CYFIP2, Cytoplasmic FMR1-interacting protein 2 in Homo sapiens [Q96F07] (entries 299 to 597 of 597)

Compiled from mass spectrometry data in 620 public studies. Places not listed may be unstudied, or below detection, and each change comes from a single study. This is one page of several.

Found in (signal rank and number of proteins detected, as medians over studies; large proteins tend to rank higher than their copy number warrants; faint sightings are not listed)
A549-ACE2 cells (Homo sapiens with Severe acute respiratory syndrome coronavirus 2): #3500 of 6300 (1 study)
colon mucosa: #3100 of 4900 (1 study)
blood outgrowth endothelial cells: #4100 of 8300 (1 study)
liver endothelial cells: #4100 of 8400 (1 study)
A549 cells (Homo sapiens with Simian adenovirus Y25 with Severe acute respiratory syndrome coronavirus 2): #3600 of 6400 (1 study)
endothelial colony forming cells: #4100 of 8300 (1 study)
articular chondrocytes: #3800 of 7200 (1 study)
iPSC-derived midbrain progenitor cells: #3700 of 6700 (1 study)
MDA-MB-231 cells: #4400 of 9300 (3 studies, 1900 to 5800)
keratinocytes: #3000 of 4300 (1 study)
SK-N-BE(2) cells: #3400 of 5600 (1 study)
double-positive cells: #3500 of 5800 (1 study)
HEL cells: #3400 of 5500 (1 study)
HL-60 cells: #3500 of 5700 (1 study)
LS180 cells: #4800 of 11000 (1 study)
ovarian tumor: #4000 of 7300 (3 studies, 3900 to 4600)
low-grade serous ovarian carcinoma cell lines: #3400 of 5500 (1 study)
trophoblast stem cells: #3300 of 5200 (2 studies, 2900 to 3800)
jejunal mucosa: #3700 of 6400 (1 study)
SK-MEL-147 cells: #4200 of 8000 (1 study)
CaOV3 cells: #3300 of 5000 (1 study)
RKO cells: #3900 of 7000 (5 studies, 1800 to 4100)
U1 cells (Homo sapiens with Human immunodeficiency virus 1): #3800 of 6400 (1 study)
MCF-7 cells: #3800 of 6600 (11 studies, middle half 1500 to 5100)
OVSAHO cells: #3300 of 5000 (1 study)
left ventricle: #3900 of 6700 (2 studies, 3400 to 4300)
jejunal enteroids: #3900 of 6700 (1 study)
SK-N-BE(2) cells (Homo sapiens with Human alphaherpesvirus 3): #3600 of 5600 (1 study)
interventricular septum: #3500 of 5400 (1 study)
NT2-D1 cells: #3300 of 4800 (1 study)
jejunal enterocytes: #3800 of 6200 (1 study)
SKOV3-IP1 cells: #3900 of 6300 (1 study)
MRC-5 cells (Homo sapiens with Simian adenovirus Y25 with Severe acute respiratory syndrome coronavirus 2): #3800 of 5900 (1 study)
MRC-5 cells: #3800 of 5900 (1 study)
22Rv1 cells: #4200 of 7300 (1 study)
granulosa cells: #3500 of 5200 (2 studies, 3100 to 4000)
pancreatic cancer cells: #4100 of 7000 (2 studies, 4000 to 4200)
iPSC-derived endothelial cells: #4100 of 6700 (1 study)
choroid plexus organoids: #3900 of 6300 (1 study)
colorectal tumor: #4500 of 8000 (2 studies, 3200 to 5700)
bone marrow plasma cells: #3800 of 5900 (1 study)
LNCaP cells: #4400 of 7600 (2 studies, 3700 to 5000)
SW1463 cells: #4700 of 8600 (1 study)
pancreatic tumor: #4600 of 8200 (2 studies, 3200 to 5900)
hippocampal graft (Homo sapiens with Mus musculus): #4400 of 7600 (1 study)
liver metastasis: #4200 of 7000 (1 study)
pancreas: #4000 of 6300 (2 studies, 3700 to 4300)
adrenal gland: #4000 of 6300 (3 studies, 1700 to 4200)
LNCaP AI cells: #4200 of 6700 (1 study)
metastatic pancreatic ductal adenocarcinoma tumor: #4300 of 7000 (1 study)
DU145 cells: #4000 of 6000 (1 study)
cultured breast cell line: #4300 of 6900 (1 study)
SU.86.86 cells: #4600 of 7900 (1 study)
Caco-2 cells: #3800 of 5500 (2 studies, 2900 to 4800)
HCT116 cells: #4300 of 7100 (10 studies, middle half 3400 to 5100)
SW620 cells: #4400 of 7200 (2 studies, 3600 to 5300)
stem cell-derived cerebral organoids: #3900 of 5600 (1 study)
thoracic aorta: #4300 of 6800 (1 study)
MDA-MB-468 cells: #5500 of 11000 (1 study)
HEL92.1.7 cells: #4100 of 5800 (1 study)
skin organoid epidermis: #4500 of 7100 (1 study)
OCI-AML5 cells: #4100 of 5900 (1 study)
KM12 cells: #4400 of 6700 (1 study)
HT-29 cells: #5200 of 9100 (3 studies, 1100 to 6100)
prostate cancer cells: #5000 of 8400 (2 studies, 4100 to 6000)
WM239A cells: #4700 of 7200 (1 study)
LPS141 cells: #5100 of 8200 (1 study)
iPSC-derived cardiac cells: #4700 of 6800 (1 study)
prostate cancer organoids: #4800 of 7100 (1 study)
SW480 cells: #5000 of 7800 (2 studies, 4000 to 6100)
NCI-H1568 cells: #4900 of 7200 (1 study)
A-498 cells: #5000 of 7400 (1 study)
HMC3 cells: #5300 of 8200 (1 study)
PSN1 cells: #5600 of 8900 (1 study)
KYSE-270 cells: #5400 of 8300 (1 study)
SK-MEL-2 cells: #5400 of 8000 (1 study)
gastric cancer cell lines: #5200 of 7500 (1 study)
foreskin fibroblasts: #6100 of 9000 (1 study)
lentoid bodies: #6000 of 8700 (1 study)
PC-3 cells: #6200 of 9000 (1 study)
Huh7 cells: #6300 of 9000 (2 studies, 5000 to 7600)

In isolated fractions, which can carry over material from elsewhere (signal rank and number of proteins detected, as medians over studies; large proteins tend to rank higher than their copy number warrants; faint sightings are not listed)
fetal cortex cerebroids, insoluble extracellular matrix fraction: #78 of 2500 (1 study)
cerebral cortex, synaptoneurosomes: #130 of 5400 (1 study)
cerebral cortex, microvessels: #140 of 6100 (1 study)
primary NK cells, extracellular vesicles: #97 of 1700 (1 study)
cerebral cortex, sarkosyl-insoluble fraction: #100 of 1800 (1 study)
SupT1 cells, virions (Homo sapiens with Human immunodeficiency virus 1): #57 of 370 (1 study)
white matter, extracellular vesicles: #180 of 3500 (1 study)
frontal cortex, high-speed pellet: #110 of 1100 (1 study)
CD4+ T cells, extracellular vesicles: #130 of 1000 (1 study)
iPSC-derived astrocytes, extracellular vesicles: #230 of 2700 (1 study)
angular gyrus, Sarkosyl-soluble fraction: #280 of 4000 (1 study)
Jurkat cells, extracellular vesicles: #260 of 3100 (2 studies, 200 to 320)
lung, extracellular vesicles: #210 of 1800 (1 study)
LAPC-4 cells, extracellular vesicles: #370 of 5600 (1 study)
regulatory T cells, extracellular vesicles: #150 of 840 (1 study)
CD8+ T cells, extracellular vesicles: #140 of 580 (1 study)
natural killer cells, extracellular vesicles: #160 of 700 (1 study)
brain, total lysate: #210 of 1100 (1 study)
A3.01 cells, extracellular vesicles: #190 of 770 (1 study)
neutrophils, cytosol: #280 of 1500 (1 study)
BEL-1 cells, cell surface: #360 of 2300 (1 study)
brain, extracellular vesicles: #370 of 2400 (2 studies, 260 to 480)
KOPN-8 cells, cell surface: #350 of 2100 (1 study)
MM.1S cells, cell surface: #420 of 2900 (1 study)
angular gyrus, sarkosyl-insoluble fraction: #680 of 7500 (1 study)
Brodmann area 39 cortex, sarkosyl-insoluble fraction: #280 of 1200 (1 study)
SUP-B15 cells, cell surface: #400 of 2300 (1 study)
fetal cortex cerebroids, cellular CHAPS-soluble fraction: #440 of 2700 (1 study)
middle frontal gyrus, membranes: #360 of 1700 (1 study)
iPSC-derived cortical neurons, insoluble fraction: #500 of 3200 (1 study)
REH cells, cell surface: #420 of 2300 (1 study)
fetal cortex cerebroids, soluble ECM fraction: #470 of 2800 (1 study)
retinal pigment epithelium, mitochondria-enriched fraction: #580 of 4100 (1 study)
PLB-985 cells, extracellular vesicles: #350 of 1500 (1 study)
PLB-985 cells, extracellular vesicles (Homo sapiens with Aspergillus fumigatus): #360 of 1500 (1 study)
TOM-1 cells, cell surface: #450 of 2300 (1 study)
fibroblasts, organelles (Homo sapiens with Murine respirovirus): #790 of 6700 (1 study)
KE-37 cells, centrosomes: #530 of 3000 (1 study)
prefrontal cortex, large extracellular vesicles: #320 of 1100 (1 study)
SEM cells, cell surface: #480 of 2400 (1 study)
HEK293 cells, mitochondria: #720 of 5200 (2 studies, 650 to 790)
frontal cortex, aggregate-depleted supernatant: #400 of 1500 (1 study)
spinal cord, synaptoneurosomes: #770 of 5500 (1 study)
fibroblasts, organelles: #860 of 6700 (1 study)
plasma cells, cell surface: #620 of 3500 (1 study)
ARH-77 cells, cell surface: #530 of 2500 (1 study)
RPMI 8226 cells, cell surface: #560 of 2600 (2 studies, 400 to 720)
HEK293F cells, cytoplasm: #850 of 5700 (1 study)
AMO-1 cells, cell surface: #620 of 3000 (2 studies, 550 to 690)
HBEC34-KT cells, culture medium: #830 of 5000 (1 study)
brain white matter, myelin: #810 of 4600 (1 study)
RS4;11 cells, cell surface: #650 of 2600 (1 study)
HEK293T cells, microsomes: #1100 of 6400 (1 study)
BLaER1 cells, chromatin: #940 of 4800 (1 study)
EBV B lymphoblastoid cells, cell surface: #720 of 2700 (1 study)
HEK293F cells, nucleus: #1000 of 5100 (1 study)
SU-DHL-5 cells, chromatin: #870 of 3400 (1 study)
HEK293 cells, soluble fraction: #1100 of 4300 (1 study)
A549 cells, early endosomes (Homo sapiens with Influenza A virus): #1600 of 7400 (1 study)
fibroblasts, cytosol (Homo sapiens with Murine respirovirus): #1700 of 5900 (1 study)
fibroblasts, cytosol: #1700 of 6100 (1 study)

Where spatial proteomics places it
cytosol: NCI-H2009 cells
cytosol, including cytoskeleton: U251 cells
actin cytoskeleton: HEK293 cells
nucleus: HCT116 cells

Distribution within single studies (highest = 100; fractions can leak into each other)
SK-BR-3 cells 100, LCC2 cells 80, MCF7 cells 64, HCC1187 cells 48, down to HCC1937 cells 33
CAL-51 cells 100, HCC1419 cells 92, T47D cells 89, HCC1143 cells 63, down to BT-20 cells 33
SUM185PE cells 100, HCC1599 cells 76, MDA-MB-453 cells 44, MDA-MB-231 cells 37, down to HCC1937 cells 24
Kupffer cells 100, liver sinusoidal endothelial cells 4
embryoid bodies 100, embryonic stem cells 92, foreskin fibroblasts 45
embryonic stem cells 100, embryoid bodies 64, foreskin fibroblasts 49
REH cells cell surface 100, KOPN-8 cells cell surface 95, SUP-B15 cells cell surface 93, BEL-1 cells cell surface 92, down to BV-173 cells cell surface 31
RS4;11 cells 100, SD-1 cells 79, KG-1a cells 56, SKM-1 cells 53, down to Kasumi-1 cells 2
TALL-104 cells 100, COG-LL-355h cells 87, COG-LL-394h cells 84, 380 cells 79, down to A3 cells 34
COR-L24 cells 100, TT cells 64, SU.86.86 cells 15, KYSE-270 cells 10
Jurkat cells 100, CAL-33 cells 36, SK-N-AS cells 21, HEK293T cells 20
Jurkat cells 100, SK-MEL-147 cells 29, MCF7 cells 22, LPS141 cells 18, down to NCI-H2030 cells 8
HPAC cells 100, AsPC-1 cells 59, PANC-1 cells 3, MIA PaCa-2 cells 2, down to SW1990 cells 2
Jurkat cells 100, HepG2 cells 21, RKO cells 15, MCF7 cells 15, down to K562 cells 2
JHOC-5 cells 100, KURAMOCHI cells 92, NIH:OVCAR-3 cells 83, IGROV1 cells 69, down to A2780 cells 16
fractions of HEK293T cells: whole 100, microsomes 84, REEP5-positive ER membrane vesicles 28

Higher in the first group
6 Gy irradiation (48 h) vs untreated, in PBRM1 knockout cells, in human 1BR3-hTERT immortalized fibroblasts: 1.5× (n=2)
riboflavin-deficient vs 1 µM riboflavin medium, 144 h, in human A375 melanoma cells: 2.2× (n=5)
bleomycin (60 ug/mL, 72 h) vs DMSO control, in human A549 lung adenocarcinoma cells: 1.6× (n=5)
cisplatin vs dimethylformamide vehicle, in human A549 lung carcinoma cells: 1.8× (n=5)
TGS1 knockdown vs control shRNA, in human acute myeloid leukaemia cells: quantified only in TGS1 knockdown (n=3)
osteogenic induction for 14 days vs growth medium (day 0), mock control cells, in human ASC/TERT1 adipose-derived mesenchymal stem cells carrying an empty vector: quantified only in mock day 14 (n=3)
day 43 vs day 0 of differentiation, in human cerebral organoids derived from stem cells: 1.4× (n=4)
day 70 vs day 0 of differentiation, in human cerebral organoids derived from stem cells: 1.8× (n=4)
day 120 vs day 0 of differentiation, in human cerebral organoids derived from stem cells: 1.9× (n=4)
cortical organoids (IDMA medium) vs undifferentiated iPSCs, in 10-week cortical organoids differentiated from human induced pluripotent stem cells vs human induced pluripotent stem cells (UCLiOO017-A-1 line): 7.6× (n=3)
cortical organoids (BrainPhys medium) vs undifferentiated iPSCs, in 10-week cortical organoids differentiated from human induced pluripotent stem cells vs human induced pluripotent stem cells (UCLiOO017-A-1 line): 5× (n=3)
14 days of differentiation (PBS) vs undifferentiated, in human neural stem cells differentiated in culture for 14 days vs human neural stem cells in culture: 1.8× (n=3)
60 days of differentiation vs undifferentiated stem cells, in human neocortex-derived neuroepithelial stem cell cultures: 2.2× (n=3)
90 days of differentiation vs undifferentiated stem cells, in human neocortex-derived neuroepithelial stem cell cultures: 2.8× (n=3)
120 days of differentiation vs undifferentiated stem cells, in human neocortex-derived neuroepithelial stem cell cultures: 1.8× (n=2)
5 µM FRB44 vs untreated, in patient-derived GNS166 glioma stem cells cultured as adherent neural stem cell cultures: 2.1× (n=4)
5 µM FRB56 vs untreated, in patient-derived GNS166 glioma stem cells cultured as adherent neural stem cell cultures: 1.7× (n=4)
MRPS27 knockout vs wild type, in human HEK293 cells: 1.7× (n=4)
chronic heat stress 39 °C for 4 days vs 37 °C, wild type, in human HEK293T cells: 2× (n=3)
chronic heat stress 39 °C for 4 days vs 37 °C, Hsp90α knockout, in human HEK293T cells: 2.3× (n=3)
chronic heat stress 39 °C for 4 days vs 37 °C, Hsp90β knockout, in human HEK293T cells: 1.7× (n=3)
TSPAN2 overexpression vs CD63 overexpression, in extracellular vesicles from human HEK-293T cells: 1.9× (n=3)
14 days on 2D polystyrene vs day 0, in CD34-positive hematopoietic stem cells from mobilized peripheral blood of healthy donors, expanded in vitro: 1.8× (n=4)
HNF4A DNA-binding domain deletion vs wild type, at day 9, in hepatic progenitor cells (day 9 of differentiation) derived from human embryonic stem cells: quantified only in Day 9 DBD mutant (n=4)
PHD2 and GSTP1 double knockout vs control, in human HT29 colorectal cancer cells: 1.9× (n=3)
replicative senescent vs proliferative, in NP-40-insoluble fraction of human IMR90 lung fibroblasts: 1.9× (n=4)
replicative senescent vs proliferative, both ATP-supplemented, in NP-40-insoluble fraction of human IMR90 lung fibroblasts: 1.9× (n=4)
replicative senescent vs proliferative, in NP-40-soluble fraction of human IMR90 lung fibroblasts: 1.9× (n=4)
replicative senescent vs proliferative, in total lysate of human IMR90 lung fibroblasts: 1.7× (n=4)
replicative senescence vs proliferative, in human IMR90 lung fibroblasts: 1.6× (n=4)
Ngn2-induced neurons (18 days) vs hiPSCs, in human hiPSC-derived Ngn2-induced neurons vs human hiPSCs: 3.2× (n=2)
day 4 vs day 0 of neuronal differentiation, in H9 human embryonic stem cells differentiating into induced neurons by NGN2 induction: 1.5× (n=2)
day 6 vs day 0 of neuronal differentiation, in H9 human embryonic stem cells differentiating into induced neurons by NGN2 induction: 1.6× (n=2)
day 8 vs day 0 of neuronal differentiation, in H9 human embryonic stem cells differentiating into induced neurons by NGN2 induction: 1.7× (n=2)
day 10 vs day 0 of neuronal differentiation, in H9 human embryonic stem cells differentiating into induced neurons by NGN2 induction: 1.8× (n=2)
day 12 vs day 0 of neuronal differentiation, in H9 human embryonic stem cells differentiating into induced neurons by NGN2 induction: 2.1× (n=2)
9 days of differentiation vs undifferentiated iPSCs, in human iPSC-derived NGN2-induced glial-free excitatory neurons (igNeurons) differentiated from iPSCs: 4× (n=3)
day 15 vs day 9 of differentiation, in human iPSC-derived NGN2-induced glial-free excitatory neurons (igNeurons) differentiated from iPSCs: 1.6× (n=3)
day 40 neurons vs undifferentiated iPSCs, in human iPSC-derived NGN2-induced glial-free excitatory neurons (igNeurons) differentiated from iPSCs: 8.8× (n=3)
day 7 of neuronal induction vs undifferentiated iPSCs, in human iPSC-derived cells carrying doxycycline-inducible NGN2, cultured feeder-free: 3.7× (n=3)
day 14 of neuronal induction vs undifferentiated iPSCs, in human iPSC-derived cells carrying doxycycline-inducible NGN2, cultured feeder-free: 5.3× (n=3)
iPSC 201B7 vs parental dermal fibroblasts, in human induced pluripotent stem cells 201B7 vs human dermal fibroblasts HDF1388 in culture: quantified only in iPSC (n=3)
day 60 vs day 5 of maturation, wild type, in human iPSC-derived cardiomyocytes: 24× (n=3)
day 60 vs day 5 of maturation, cTnC D65A mutant, in human iPSC-derived cardiomyocytes: 12× (n=3)
passage 0 vs day 17 of differentiation, in human induced pluripotent stem cells differentiated into keratinocytes in culture: 2.4× (n=5)
day 7 of neuronal differentiation vs undifferentiated iPSCs, in human KOLF2.1J iPSCs differentiated into neurons in culture: 3.1× (n=5)
day 10 of neuronal differentiation vs undifferentiated iPSCs, in human KOLF2.1J iPSCs differentiated into neurons in culture: 5.6× (n=5)
day 14 of neuronal differentiation vs undifferentiated iPSCs, in human KOLF2.1J iPSCs differentiated into neurons in culture: 7.7× (n=5)
day 21 of neuronal differentiation vs undifferentiated iPSCs, in human KOLF2.1J iPSCs differentiated into neurons in culture: 8.9× (n=5)
day 28 of neuronal differentiation vs undifferentiated iPSCs, in human KOLF2.1J iPSCs differentiated into neurons in culture: 9.5× (n=5)
apical-out suspension culture vs Matrigel culture, both in differentiation medium for 6 days, in human jejunal enteroids derived from adult stem cells: 1.8× (n=4)
MYLIP knockdown vs non-targeting control, in lysosomes isolated by Lyso-IP from human K562 CRISPRi cells (total lysosomal extract): 1.4× (n=3)
hepatocellular carcinoma tumor vs adjacent non-tumor tissue, in liver tissue from patients with hepatocellular carcinoma: 1.8× (n=124)
lymphocyte-rich hepatocellular carcinoma vs adjacent normal tissue, in formalin-fixed paraffin-embedded liver tissue from patients with hepatocellular carcinoma: quantified only in lymphocyte-rich HCC (n=13)
MALAT1 knockdown vs negative control, in human LM3 hepatocellular carcinoma cells: quantified only in MALAT1 knockdown (n=3)
day 15 of differentiation vs day 0, wild type, in human LUHMES cells differentiated towards neurons in culture: 2.1× (n=3)
tamoxifen-resistant (TAMR) cells with 4-hydroxytamoxifen vs parental cells in normal medium, in human MCF7 breast cancer cells: 1.8× (n=3)
doxycycline-induced CTTN knockdown vs uninduced, in Mel-167 circulating melanoma tumor cell line with doxycycline-inducible CTTN shRNA: 2.6× (n=3)
doxycycline-induced EWSR1-FLI1 knockdown vs untreated, in human MHH-ES-1 Ewing sarcoma cells with doxycycline-inducible EWSR1-FLI1 shRNA: 1.6× (n=3)
day 59 duct-like organoids vs day 13 pancreatic progenitors, in pancreatic cells differentiated in vitro from human embryonic stem cell line HUES8: 1.3× (n=3)
doxycycline-induced EWSR1-FLI1 knockdown vs untreated, in human RD-ES Ewing sarcoma cells with doxycycline-inducible EWSR1-FLI1 shRNA: 1.8× (n=3)
day 18 vs day 0 of neuronal induction, 2D culture, in human ReNcell neural stem cells differentiated into neurons: 1.3× (n=2)
day 18 vs day 0 of neuronal induction, 3D culture, in human ReNcell neural stem cells differentiated into neurons: 1.6× (n=2)
10 µM TBBPA vs DMSO (8 days), in in vitro differentiated human SGBS adipocytes: 1.8× (n=4)
10 µM TCBPA vs DMSO (8 days), in in vitro differentiated human SGBS adipocytes: 1.6× (n=4)
differentiated vs undifferentiated, wild type, in human SH-SY5Y neuroblastoma cells: 4.2× (n=3)
retinoic acid in 10% FBS for 6 days vs undifferentiated, in human SH-SY5Y neuroblastoma cells: 2.1× (n=3)
retinoic acid then retinoic acid plus TPA in 10% FBS for 6 days vs undifferentiated, in human SH-SY5Y neuroblastoma cells: 2.1× (n=3)
retinoic acid in 3% FBS for 6 days vs undifferentiated, in human SH-SY5Y neuroblastoma cells: 2.4× (n=3)
retinoic acid then retinoic acid plus TPA in 3% FBS for 6 days vs undifferentiated, in human SH-SY5Y neuroblastoma cells: 2.2× (n=3)
differentiation for 10 days vs undifferentiated, wild type, in human SH-SY5Y neuroblastoma cells: 1.6× (n=3)
doxycycline-induced EWSR1-FLI1 knockdown vs untreated, in human SK-ES-1 Ewing sarcoma cells with doxycycline-inducible EWSR1-FLI1 shRNA: 1.7× (n=3)
abrocitinib 4 weeks vs before treatment, lesional skin, in skin tape strips from adults with moderate-to-severe atopic dermatitis, abrocitinib arm: 3.8× (n=11)
periprosthetic joint infection vs non-infectious arthroplasty failure, in sonicate fluid from arthroplasty components removed at revision surgery from people: 7.2× (n=24)
SW620 vs SW480 cells, in human SW620 colorectal adenocarcinoma cells vs human SW480 colorectal adenocarcinoma cells: 1.8× (n=3)
2% DMSO vs N2B27 medium without DMSO, in human naive pluripotent stem cells differentiated in 2D culture toward trophectoderm: 1.7×
Nutlin-3a (24 h) vs DMSO, in parental cells, in human U2OS osteosarcoma cells: 2.2× (n=10)
Nutlin-3a (24 h) vs DMSO, in RFX7 knock-out cells, in human U2OS osteosarcoma cells: 1.5× (n=10)
CPSF6 knockdown vs non-silencing control, both at 37 °C, in human U-2 OS osteosarcoma cells: 1.6× (n=4)
CPSF6 knockdown vs non-silencing control, both at 39 °C, in human U-2 OS osteosarcoma cells: 1.8× (n=4)

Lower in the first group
influenza A virus infection (18 h) vs mock, in human A549 cells: 1.6× (n=3)
EBV infection (2 days) vs uninfected, in primary B cells isolated from human peripheral blood and cultured: 1.6× (n=3)
EBV infection (4 days) vs uninfected, in primary B cells isolated from human peripheral blood and cultured: 2.1× (n=3)
EBV infection (7 days) vs uninfected, in primary B cells isolated from human peripheral blood and cultured: 2.3× (n=3)
EBV infection (14 days) vs uninfected, in primary B cells isolated from human peripheral blood and cultured: 2.4× (n=3)
EBV infection (28 days) vs uninfected, in primary B cells isolated from human peripheral blood and cultured: 2.7× (n=3)
24 h after induction vs uninduced, both DMSO vehicle, in chromatin fraction of human BLaER1 cells: 2.2× (n=3)
12 h after BCR stimulation vs before stimulation, in primary chronic lymphocytic leukemia B cells from peripheral blood of patients, cultured ex vivo: 1.5× (n=6)
48 h after BCR stimulation vs before stimulation, in primary chronic lymphocytic leukemia B cells from peripheral blood of patients, cultured ex vivo: 1.5× (n=6)
rosiglitazone vs solvent control, in adipocytes differentiated in culture from stromal vascular fraction cells of human subcutaneous adipose tissue: 2.3× (n=7)
embryoid bodies vs iPSCs, in embryoid bodies differentiated from human hi12 iPSCs vs human hi12 induced pluripotent stem cells: 1.3× (n=3)
embryoid body differentiation vs undifferentiated stem cells, in embryoid bodies differentiated from human HS980 embryonic stem cells vs human HS980 embryonic stem cells: 1.6× (n=3)
polychromatophilic stage vs late basophilic stage, in FACS-sorted erythroid cells from in vitro differentiation of human CD34+ hematopoietic stem and progenitor cells: 2.6× (n=4)
BRG1 knockout after 8 months vs early time point, in human HCT116 colorectal cancer cells: 1.4× (n=2)
ATP5MG-tFT vs ILE-Deg-tFT expression, in human HEK293 Flp-In T-REx cells: 1.8× (n=4)
25 µM mitragynine (24 h) vs DMSO vehicle, in human HT-29 colorectal adenocarcinoma cells: quantified only in vehicle control (n=5)
50 µM mitragynine (24 h) vs DMSO vehicle, in human HT-29 colorectal adenocarcinoma cells: 2.1× (n=5)
JC polyomavirus infection (day 21) vs mock infection, in small extracellular vesicles from the supernatant of human iPSC-derived astrocytes: 1.7× (n=4)
JC polyomavirus infection (day 28) vs mock infection, in small extracellular vesicles from the supernatant of human iPSC-derived astrocytes: 1.9× (n=4)
iPSC-derived endothelial cells (day 21) vs undifferentiated iPSCs, in human iPSC-derived endothelial cells vs human induced pluripotent stem cells: 2.4× (n=3)
day 4 of differentiation vs day 0 iPSCs, in human Ff-I01 iPSCs differentiated into hepatocyte-like cells in 2D culture: 2× (n=2)
day 7 of differentiation vs day 0 iPSCs, in human Ff-I01 iPSCs differentiated into hepatocyte-like cells in 2D culture: 2.2× (n=3)
day 9 of differentiation vs day 0 iPSCs, in human Ff-I01 iPSCs differentiated into hepatocyte-like cells in 2D culture: 1.4× (n=3)
day 11 of differentiation vs day 0 iPSCs, in human Ff-I01 iPSCs differentiated into hepatocyte-like cells in 2D culture: 1.6× (n=3); this study has 3 more such comparisons
chronic BRAF-inhibitor resistant vs parental, both DMSO-treated, in human K029A melanoma cells: 2× (n=3)
CL1-5 cell line vs CL1-0 cell line, in membrane proteins from human lung adenocarcinoma cell lines: quantified only in CL1-0 (n=3)
TGF-β1 (10 days) vs untreated, in human MCF10A cells: 1.4× (n=2)
co-culture with neural progenitor cells vs spheroids alone, in human MCF-7 breast cancer cells FACS-sorted from 3D spheroids: 1.3× (n=4)
FB23-2 (8 µM, 24 h) vs DMSO, in patient-derived SU-DIPGXIII diffuse midline glioma cells: quantified only in DMSO control (n=3)
chronic vs acute stimulation at day 6, in in vitro stimulated primary human T cells: 2× (n=3)
chronic vs acute stimulation at day 8, in in vitro stimulated primary human T cells: 2.2× (n=3)
32 °C vs 37 °C in CPSF6 knockdown cells, in human U-2 OS osteosarcoma cells: 1.6× (n=4)
H2O2 (60 min) vs untreated, in chromatin fraction of human U2OS cells: 1.5× (n=4)

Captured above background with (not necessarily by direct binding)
TCL1A antibody pull-down vs IgG isotype control, in immunoprecipitates from human chronic lymphocytic leukemia cells vs immunoprecipitates from human B-cell lysates: 2.8× (n=3)
wild-type (0 h) CK1α pull-down vs CK1α knockout, in anti-CK1α immunoprecipitates from human cultured cells: 2.4× (n=4)
APEX-ABCC4 vs knockout cells without APEX construct, DMSO-treated, in streptavidin pull-downs of APEX-ABCC4 proximity labeling in ABCC4-knockout HEK293 cells: quantified only in ABCC4 DMSO (n=2)
TurboID-TMEM192 vs cytosolic TurboID-NES, both after starvation and replenishment, in streptavidin pull-downs of biotinylated proteins from human Flp-In T-REx 293 cells expressing TurboID fusions: quantified only in TMEM192 replenished (n=3)
FAM134B BiCAP pull-down vs control vector pull-down, in anti-GFP BiCAP pull-downs from human HEK293T cells co-expressing V1 and V2 constructs: 2× (n=3)
GFP-LEO1 pull-down vs blocked beads, UV-irradiated cells, in GFP-Trap pull-downs from human RPE1-hTERT cells expressing GFP-LEO1: quantified only in LEO1 UV (n=4)
StcE E447D pull-down vs unenriched lysate, in StcE E447D mucin pull-downs from human SK-BR-3 breast cancer cell lysate vs human SK-BR-3 breast cancer cell lysate: 25× (n=3)
GFP-FAM134B pull-down vs GFP alone, in anti-GFP pull-downs from human U2OS cells: quantified only in FAM134B DMSO (n=3)

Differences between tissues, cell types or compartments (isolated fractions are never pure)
late vs early endosomes, infected without amphotericin B, in Homo sapiens A549 cells: 1.8× lower (n=3)
nucleus vs cytosol, resting cells, in Homo sapiens CD4+ T cells: 2.8× lower (n=3)
membrane/organelle fraction vs cytosol, resting cells, in Homo sapiens CD4+ T cells: 2.2× lower (n=3)
CD8+ T cells vs B cells, in Homo sapiens: 1.8× lower (n=4)
isolated cerebral vessels vs bulk cortical tissue, in cortical brain tissue of healthy adult humans: 2.8× lower (n=4)
cortical plate vs ventricular zone, in microdissected layers of human developing neocortex: 2.9× higher (n=4, technical repeats)
foreskin fibroblasts vs H9 embryonic stem cells, in Homo sapiens: 2.1× lower (n=3)
foreskin fibroblasts vs HS980 embryonic stem cells, in Homo sapiens: 2× lower (n=3)
30,000 g pellet vs 10,000 g pellet, in extracellular vesicles from conditioned medium of human Jurkat cells: 2.2× higher (n=3)
100,000 g pellet vs 10,000 g pellet, in extracellular vesicles from conditioned medium of human Jurkat cells: 5× higher (n=3)
KURAMOCHI vs OVSAHO cells, in Homo sapiens: 1.8× higher (n=6)
low-density vs normal-density neutrophils, both after surgery, in Homo sapiens: 2.4× lower (n=4)
islets vs exocrine tissue, non-pregnant, in Homo sapiens: 2.3× higher (n=6)
small extracellular vesicles vs cell lysate, in human SW620 colorectal cancer cells: quantified only in SW620 sEV (n=3)
large extracellular vesicles vs cell lysate, in human SW620 colorectal cancer cells: quantified only in SW620 lEV (n=3)
small membrane-bound remnants vs cell lysate, in human SW620 colorectal cancer cells: quantified only in SW620 sMB-R (n=3)